adenylate kinase (LOC100814972) in Glycine max

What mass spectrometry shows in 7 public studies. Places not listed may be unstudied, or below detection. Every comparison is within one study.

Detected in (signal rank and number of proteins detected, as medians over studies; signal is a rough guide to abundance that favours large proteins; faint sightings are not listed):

- alternative protein food [no. 470 of 4300 (1 study)]
- leaf [no. 450 of 1900 (3 studies, 360 to 4400)]
- seed [no. 640 of 3500 (1 study)]
- leaf (Glycine max with Tetranychus urticae) [no. 490 of 840 (1 study)]
- miso (microbial community with Glycine max) [no. 680 of 1200 (1 study)]
- tempeh (microbial community with Glycine max) [no. 660 of 1100 (1 study)]
- root [no. 2200 of 5500 (1 study)]